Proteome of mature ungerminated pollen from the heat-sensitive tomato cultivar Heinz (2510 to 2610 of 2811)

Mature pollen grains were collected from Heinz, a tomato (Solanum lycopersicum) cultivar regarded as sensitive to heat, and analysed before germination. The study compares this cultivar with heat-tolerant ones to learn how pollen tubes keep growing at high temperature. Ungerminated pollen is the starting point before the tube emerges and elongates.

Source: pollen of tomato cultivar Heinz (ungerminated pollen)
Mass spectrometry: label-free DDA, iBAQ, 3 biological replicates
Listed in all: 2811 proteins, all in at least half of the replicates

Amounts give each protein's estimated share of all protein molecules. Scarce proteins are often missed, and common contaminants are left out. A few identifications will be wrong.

Solyc10g049710.2.1 ATP-dependent Clp protease proteolytic subunit (AHRD V3.3 *** A0A2G2YL68_CAPAN) (T459_25601) from Capsicum annuum: 4 ppm, detected in 2 of 3; Solyc07g066170.4.1 WPP domain-interacting protein (Solyc07g066170.4.1WPPdomain-interactingp): 4 ppm, detected in 2 of 3; Solyc08g074270.4.1 Photolyase/cryptochrome dash (AHRD V3.3 *** A0A1Y1HMX6_KLENI) (KFL_000050340) from Klebsormidium nitens: 3.9 ppm, detected in 2 of 3; Solyc12g099310.2.1 Ubiquitin-conjugating enzyme (AHRD V3.3 *** A0A200PWE2_9MAGN) (BVC80_9091g28) from Macleaya cordata: 3.9 ppm, detected in 2 of 3; Solyc11g072090.2.1 translation initiation factor eIF-2B subunit gamma (AHRD V3.3 *** A0A2I4FN69_9ROSI) (LOC109000613) from Juglans regia: 3.9 ppm, detected in 2 of 3; Solyc08g065880.3.1 3-5 exonuclease domain-containing protein (AHRD V3.3 *** A0A2U1N5U9_ARTAN) (CTI12_AA211970) from Artemisia annua: 3.9 ppm, detected in 2 of 3; Solyc10g083760.3.1 chloroplast threonine deaminase.1 (Solyc10g083760.3.1chloroplastthreoninede): 3.9 ppm, detected in 2 of 3; Solyc09g082680.3.1 Dymeclin (AHRD V3.3 *** A0A2U1PDG2_ARTAN),Pfam:PF09742 (A0A2U1PDG2) from Artemisia annua: 3.9 ppm, detected in 2 of 3.
Solyc11g042470.1.1 Tubulin-folding cofactor E (AHRD V3.3 *** A0A2G2W6C5_CAPBA) (CQW23_19618) from Capsicum baccatum: 3.9 ppm, detected in 2 of 3; Solyc03g096070.3.1 Phosphoinositide phospholipase C (AHRD V3.3 *** A0A2G2X4X9_CAPBA) (CQW23_07004) from Capsicum baccatum: 3.9 ppm, detected in 2 of 3; Solyc02g061850.4.1 Phospholipase D (AHRD V3.3 *** K4B675_SOLLC) (K4B675): 3.9 ppm, detected in 2 of 3; Solyc10g049850.3.1 TIP41-like protein (AHRD V3.3 *** A0A200QZN1_9MAGN) (BVC80_1821g96) from Macleaya cordata: 3.9 ppm, detected in 2 of 3; Solyc02g072530.3.1 Non-specific serine/threonine protein kinase (AHRD V3.3 *** A0A2G3A7N9_CAPAN) (T459_05350) from Capsicum annuum: 3.9 ppm, detected in 2 of 3; Solyc03g124050.3.1 Pollen receptor-like kinase.1 (Solyc03g124050.3.1Pollenreceptor-likekin): 3.9 ppm, detected in 2 of 3; Solyc12g037980.2.1 actin-related protein 4-like (AHRD V3.3 *** A0A2I4G8E9_9ROSI) (LOC109005615) from Juglans regia: 3.9 ppm, detected in 2 of 3; Solyc02g020980.4.1 4-alpha-glucanotransferase (AHRD V3.3 *** Q6R608_SOLTU) (DE2) from Solanum lycopersicum: 3.8 ppm, detected in 2 of 3.
Solyc02g094480.4.1 Pentatricopeptide repeat (AHRD V3.3 *** A0A200R3W0_9MAGN) (BVC80_1837g199) from Macleaya cordata: 3.8 ppm, detected in 2 of 3; Solyc09g008400.3.1 Serine/threonine protein phosphatase 2A regulatory subunit (AHRD V3.3 *** A0A2G2VX63_CAPBA) (CQW23_21141) from Capsicum baccatum: 3.8 ppm, detected in 2 of 3; Solyc08g029230.4.1 aspartic proteinase-like protein 2 (AHRD V3.3 *** A0A1U7VWJ9_NICSY) (LOC104222628) from Nicotiana sylvestris: 3.8 ppm, detected in 2 of 3; Solyc03g113330.3.1 Nodulin-like / Major Facilitator Superfamily protein (AHRD V3.3 *** A0A2U1M3G7_ARTAN) (CTI12_AA409050) from Artemisia annua: 3.8 ppm, detected in 2 of 3; Solyc03g070470.1.1 ARF guanine-nucleotide exchange factor GNL2 (AHRD V3.3 *** A0A1U8EYH6_CAPAN) (T459_26959) from Capsicum annuum: 3.8 ppm, detected in 2 of 3; Solyc03g083330.3.1 Dipeptidyl peptidase (AHRD V3.3 *** A0A1Y1HMI5_KLENI) (KFL_000390200) from Klebsormidium nitens: 3.8 ppm, detected in 2 of 3; Solyc06g072590.4.1 Unknown protein (Solyc06g072590.4.1Unknownprotein): 3.8 ppm, detected in 2 of 3; Solyc12g017910.2.1 Potassium transporter (AHRD V3.3 *** A0A2G3A576_CAPAN) (T459_04487) from Capsicum annuum: 3.8 ppm, detected in 2 of 3.
Solyc01g094290.3.1 K(+) efflux antiporter 1, chloroplastic (AHRD V3.3 *** A0A2G2YXI5_CAPAN) (A0A2G2YXI5) from Capsicum annuum: 3.7 ppm, detected in 2 of 3; Solyc02g078980.3.1 TatD related DNase (AHRD V3.3 *** A0A2U1PXB2_ARTAN) (CTI12_AA101520) from Artemisia annua: 3.7 ppm, detected in 2 of 3; Solyc11g013840.3.1 Exostosin family protein (AHRD V3.3 *** A0A2U1KYW8_ARTAN) (CTI12_AA549200) from Artemisia annua: 3.7 ppm, detected in 2 of 3; Solyc07g066030.4.1 Proteasome activator subunit 4 (AHRD V3.3 *** A0A2G2WFP4_CAPBA) (CQW23_18092) from Capsicum baccatum: 3.7 ppm, detected in 2 of 3; Solyc08g066180.3.1 Haloacid dehalogenase-like hydrolase family protein (AHRD V3.3 *** A0A2U1QHW6_ARTAN) (CTI12_AA028360) from Artemisia annua: 3.7 ppm, detected in 2 of 3; Solyc11g005010.3.1 Ypt/Rab-GAP domain of gyp1p superfamily protein (AHRD V3.3 *** A0A2U1MB54_ARTAN) (CTI12_AA400190) from Artemisia annua: 3.7 ppm, detected in 2 of 3; Solyc01g086750.4.1 Clustered mitochondria protein (AHRD V3.11 *** tr (A0A2G3DGP3): 3.7 ppm, detected in 2 of 3; Solyc01g112290.4.1 Glutamate--tRNA ligase, chloroplastic/mitochondrial (AHRD V3.3 *** A0A2G3BWC0_CAPCH) (Solyc01g112290.4.1Glutamate--tRNAligase): 3.7 ppm, detected in 2 of 3.
Solyc07g008820.3.1 Protein trichome birefringence-like 15 (AHRD V3.3 *** A0A1U8ETR8_CAPAN) (T459_29005) from Capsicum annuum: 3.7 ppm, detected in 2 of 3; Solyc02g085080.5.1alpha/beta-Hydrolasess: 3.7 ppm, detected in 2 of 3; Solyc09g097880.4.1 DNA topoisomerase (AHRD V3.3 *** A0A2G3ATQ7_CAPCH) (A0A2G3ATQ7): 3.7 ppm, detected in 2 of 3; Solyc08g008260.2.1 myosin heavy chain-like protein (AHRD V3.3 *-* AT5G41780.4) (Solyc08g008260.2.1myosinheavychain-likep): 3.6 ppm, detected in 2 of 3; Solyc04g008010.4.1 Protein VAC14-like protein (AHRD V3.3 *** A0A2G3CFD6_CAPCH) (A0A1U8EIK4) from Capsicum annuum: 3.6 ppm, detected in 2 of 3; Solyc10g085220.3.1 Heparanase-like protein 3 (AHRD V3.3 *** A0A1U8EH62_CAPAN) (T459_25869) from Capsicum annuum: 3.6 ppm, detected in 2 of 3; Solyc01g096990.5.1 Vacuolar protein sorting-associated protein 9A (AHRD V3.11 *** tr (T459_22143) from Capsicum annuum: 3.6 ppm, detected in 2 of 3; Solyc07g062090.3.1 calcium/calcium/calmodulin-dependent Serine/Threonine-kinase (AHRD V3.3 *** AT2G47010.2) (Solyc07g062090.3.1calcium/calcium/calmod): 3.6 ppm, detected in 2 of 3.
Solyc00g500063.1.1 Ribulose bisphosphate carboxylase large chain (AHRD V3.3 *** A0A2G2Z7Q2_CAPAN) (T459_16082) from Capsicum annuum: 3.6 ppm, detected in 2 of 3; Solyc03g007000.4.1 Peptidase M48 (AHRD V3.3 *** A0A200PMQ6_9MAGN) (BVC80_8973g36) from Macleaya cordata: 3.6 ppm, detected in 2 of 3; Solyc01g098180.3.1 translation initiation factor eIF-2B subunit epsilon isoform .1 (Solyc01g098180.3.1translationinitiationf): 3.6 ppm, detected in 2 of 3; Solyc05g012150.5.1 Ubiquinone biosynthesis protein COQ4 homolog, mitochondrial (AHRD V3.11 *** tr (A0A1U8EX28) from Capsicum annuum: 3.6 ppm, detected in 2 of 3; Solyc09g008510.1.1 Glycosyltransferase (AHRD V3.3 *** A0A328E5E5_9ASTE) (DM860_010379) from Cuscuta australis: 3.6 ppm, detected in 2 of 3; Solyc11g068650.2.1 Mitochondrial fission protein EL.1 (Solyc11g068650.2.1Mitochondrialfissionpr): 3.5 ppm, detected in 2 of 3; Solyc02g071350.3.1 ABC transporter B family member 9 (AHRD V3.3 *** A0A2G3A7K1_CAPAN) (T459_05266) from Capsicum annuum: 3.5 ppm, detected in 2 of 3; Solyc10g160380.1.1 Phosphatidate phosphatase PAH2 (AHRD V3.11 *** tr (A0A2G2YMA3) from Capsicum annuum: 3.5 ppm.
Solyc01g008420.3.1 Protein DETOXIFICATION (AHRD V3.3 *** S6BP63_TOBAC) (NtMATE) from Nicotiana tabacum: 3.5 ppm, detected in 2 of 3; Solyc06g082470.3.1 MAP kinase kinase kinase 42 (Solyc06g082470.3.1MAPkinasekinasekinase4): 3.5 ppm, detected in 2 of 3; Solyc06g068140.3.1 Methyl-CpG-binding domain-containing protein .1 (Solyc06g068140.3.1Methyl-CpG-bindingdoma): 3.5 ppm, detected in 2 of 3; Solyc01g068240.3.1 Ubiquitin carboxyl-terminal hydrolase 24 (AHRD V3.3 *** A0A2G3DH37_CAPCH) (A0A2G3DH37): 3.5 ppm, detected in 2 of 3; Solyc01g008960.3.1 Argonaute 4a (Solyc01g008960.3.1Argonaute4a): 3.5 ppm, detected in 2 of 3; Solyc08g068400.4.1 Alpha/beta-Hydrolases superfamily protein (AHRD V3.3 *** A0A2U1LLS3_ARTAN) (CTI12_AA474580) from Artemisia annua: 3.5 ppm; Solyc09g031780.3.1 Protein, chloroplastic (AHRD V3.3 *** A0A2G2XVT4_CAPAN) (A0A2G2XVT4) from Capsicum annuum: 3.5 ppm, detected in 2 of 3; Solyc01g106900.3.1 Magnesium transporter MRS2-F (AHRD V3.3 *** A0A2G2V1P4_CAPBA) (CQW23_33488) from Capsicum baccatum: 3.5 ppm, detected in 2 of 3.
Solyc08g041810.1.1 hypothetical protein (AHRD V3.3 *-* AT5G35090.1) (Solyc08g041810.1.1hypotheticalprotein(AH): 3.5 ppm, detected in 2 of 3; Solyc06g084000.4.1 RNA-binding KH domain-containing protein (AHRD V3.3 *** A0A2U1LYS9_ARTAN) (CTI12_AA437320) from Artemisia annua: 3.5 ppm, detected in 2 of 3; Solyc09g055260.4.1 E3 ubiquitin-protein ligase listerin (AHRD V3.3 *** A0A2I4FA41_9ROSI) (LOC108996921) from Juglans regia: 3.4 ppm, detected in 2 of 3; Solyc02g087720.1.1 Transmembrane protein (AHRD V3.3 *** Q9LHA3_ARATH) (At3g28720) from Arabidopsis thaliana: 3.4 ppm, detected in 2 of 3; Solyc07g053830.3.1 ADP,ATP carrier protein, mitochondrial (AHRD V3.3 *** A0A2G2WE05_CAPBA) (A0A2G2WE05) from Capsicum baccatum: 3.3 ppm, detected in 2 of 3; Solyc01g067100.4.1 Cullin (AHRD V3.3 *** A0A200Q1J8_9MAGN) (BVC80_1395g37) from Macleaya cordata: 3.3 ppm, detected in 2 of 3; Solyc06g066090.3.1 AFG1-like ATPase family protein (AHRD V3.3 *** A0A2U1LH52_ARTAN) (CTI12_AA491770) from Artemisia annua: 3.3 ppm, detected in 2 of 3; Solyc07g006580.3.1 Diacylglycerol kinase (AHRD V3.3 *** A0A2G2YZQ1_CAPAN) (T459_18731) from Capsicum annuum: 3.3 ppm, detected in 2 of 3.
Solyc10g085290.3.1 BAG family molecular chaperone regulator 4 (AHRD V3.3 *** A0A2I0X8N7_9ASPA) (BAG4) from Dendrobium catenatum: 3.3 ppm, detected in 2 of 3; Solyc11g011930.3.1 Isocitrate dehydrogenase (CQW23_27368) from Capsicum baccatum: 3.2 ppm, detected in 2 of 3; Solyc05g052760.4.1 Phosphoinositide phospholipase C (AHRD V3.3 *** O49952_SOLTU) (plc3) from Solanum lycopersicum: 3.2 ppm, detected in 2 of 3; Solyc06g082230.4.1 cation/H(+) antiporter 14-like (AHRD V3.3 *** A0A2I4FA29_9ROSI) (LOC108996908) from Juglans regia: 3.2 ppm, detected in 2 of 3; Solyc03g034200.3.1 KH domain-containing protein (AHRD V3.3 *** A0A2I0VQH4_9ASPA) (MA16_Dca009692) from Dendrobium catenatum: 3.2 ppm, detected in 2 of 3; Solyc11g069400.2.1 Protein disulfide-isomerase (AHRD V3.3 *** A0A2G2VQ98_CAPBA) (CQW23_26957) from Capsicum baccatum: 3.2 ppm, detected in 2 of 3; Solyc08g007360.3.1 Protein transport protein sec16 (AHRD V3.3 *** A0A2G3AP26_CAPAN) (T459_03866) from Capsicum annuum: 3.2 ppm, detected in 2 of 3; Solyc12g096450.2.1 Zinc finger protein (AHRD V3.3 *** A0A2U1NTB4_ARTAN) (CTI12_AA229560) from Artemisia annua: 3.2 ppm, detected in 2 of 3.
Solyc06g063120.4.1 O-fucosyltransferase family protein (AHRD V3.3 *** F4HTC2_ARATH) (At1g53770) from Arabidopsis thaliana: 3.2 ppm, detected in 2 of 3; Solyc12g019860.2.1 CCR4-NOT transcription complex subunit 3 (AHRD V3.3 *** A0A2G3CUE6_CAPCH) (A0A2G3CUE6): 3.2 ppm, detected in 2 of 3; Solyc01g111770.2.1 DUF616 domain-containing protein (AHRD V3.3 *** A0A1Q3CAK1_CEPFO) (CFOL_v3_20716) from Cephalotus follicularis: 3.2 ppm, detected in 2 of 3; Solyc07g063440.3.1 Trafficking protein particle complex II-specific subunit-like protein (AHRD V3.3 *** A0A2G2WF16_CAPBA) (CQW23_17794) from Capsicum baccatum: 3.1 ppm, detected in 2 of 3; Solyc03g058890.5.1 Pectate lyase (AHRD V3.11 *** tr (T459_04789) from Capsicum annuum: 3.1 ppm, detected in 2 of 3; Solyc03g112660.3.1 protein MODIFIER OF SN.1 (Solyc03g112660.3.1proteinMODIFIEROFSN.1): 3.1 ppm; Trans-Golgi network-localized SYP41-interacting protein 1 (TNO1) from Arabidopsis thaliana: 3.1 ppm, detected in 2 of 3; Solyc11g069820.3.1 ABC transporter-like (AHRD V3.3 *** A0A200R5R6_9MAGN) (BVC80_1835g445) from Macleaya cordata: 3.1 ppm, detected in 2 of 3.
Solyc11g005170.2.1 RNA-binding protein 39-like (AHRD V3.3 *** A0A2I4GQQ7_9ROSI) (LOC109009989) from Juglans regia: 3.1 ppm, detected in 2 of 3; Solyc03g118640.3.1 Ketose-bisphosphate aldolase class-II family protein (AHRD V3.3 *** Q8VYC5_ARATH) (At1g18270) from Arabidopsis thaliana: 3 ppm, detected in 2 of 3; Solyc08g015960.3.1 Aminoacyl tRNA synthase complex-interacting multifunctional protein.1 (Solyc08g015960.3.1AminoacyltRNAsynthasec): 3 ppm, detected in 2 of 3; Solyc01g103440.3.1 Phosphoribosylamine--glycine ligase (AHRD V3.3 *** A0A2G2Y1L3_CAPAN) (T459_32465) from Capsicum annuum: 3 ppm, detected in 2 of 3; Solyc10g080640.3.1 Calmodulin binding protein (AHRD V3.3 *** A0A2K3N563_TRIPR) (L195_g021419) from Trifolium pratense: 3 ppm, detected in 2 of 3; Solyc01g111680.5.1 Ubiquitin-conjugating enzyme (AHRD V3.11 *** tr (BVC80_1695g13) from Macleaya cordata: 3 ppm, detected in 2 of 3; Solyc01g102480.3.1 organic solute transporter ostalpha protein (DUF300) (AHRD V3.3 *** AT5G26740.3) (Solyc01g102480.3.1organicsolutetransport): 3 ppm, detected in 2 of 3; Solyc10g080520.3.1 E3 ubiquitin-protein ligase CHFR (AHRD V3.3 *** A0A1J3DBT4_NOCCA) (GA_TR2679_c0_g1_i1_g.8614) from Noccaea caerulescens: 3 ppm, detected in 2 of 3.
Solyc02g087620.3.1 Inositol hexakisphosphate and diphosphoinositol-pentakisphosphate kinase (AHRD V3.3 *** A0A2G3ACA5_CAPAN) (T459_06943) from Capsicum annuum: 3 ppm, detected in 2 of 3; Solyc08g081150.4.1 GMP synthase [glutamine-hydrolyzing] (AHRD V3.11 *** tr (A0A2G3DAK4): 3 ppm, detected in 2 of 3; Solyc07g041180.4.1 protein PLASTID MOVEMENT IMPAIRED 1-RELATED.1 (Solyc07g041180.4.1proteinPLASTIDMOVEMENT): 3 ppm; Solyc03g093990.4.1 Transmembrane protein 135 (AHRD V3.3 *** A0A200RAV7_9MAGN) (BVC80_1687g29) from Macleaya cordata: 2.9 ppm, detected in 2 of 3; Solyc05g055600.4.1 Vacuolar protein-sorting-associated protein 33-like protein (AHRD V3.3 *** A0A1J6K8K8_NICAT) (VPS33_0) from Nicotiana attenuata: 2.9 ppm, detected in 2 of 3; Solyc10g007040.3.1 Core-2/I-branching beta-1,6-N-acetylglucosaminyltransferase family protein (AHRD V3.3 *** A0A2U1M9T8_ARTAN) (A0A2U1M9T8) from Artemisia annua: 2.9 ppm, detected in 2 of 3; Solyc03g113020.3.1 Vacuolar protein sorting-associated protein 29 (AHRD V3.3 *** A0A1U8FXR4_CAPAN) (T459_10155) from Capsicum annuum: 2.9 ppm, detected in 2 of 3; Solyc11g066770.3.1 AP-2 complex subunit alpha (AHRD V3.3 *** A0A2G2VQ36_CAPBA) (CQW23_26889) from Capsicum baccatum: 2.9 ppm, detected in 2 of 3.
Solyc01g006510.3.1 sorbitol related enzyme (Solyc01g006510.3.1sorbitolrelatedenzyme): 2.9 ppm, detected in 2 of 3; Solyc03g025530.3.1 oxidoreductase/transition metal ion-binding protein (AHRD V3.3 *** AT5G52410.3) (Solyc03g025530.3.1oxidoreductase/transit): 2.9 ppm, detected in 2 of 3; Solyc12g038400.2.1 Acetyl-coenzyme A synthetase (AHRD V3.3 *** A4W5I5_ENT38) (A4W5I5): 2.9 ppm, detected in 2 of 3; Solyc05g008780.4.1 Calponin-like domain protein (AHRD V3.3 *-* F4HWC3_ARATH) (At1g20970) from Arabidopsis thaliana: 2.8 ppm; Solyc05g012460.5.1 COBW domain-containing protein (AHRD V3.11 *** tr (L195_g017452) from Trifolium pratense: 2.8 ppm, detected in 2 of 3.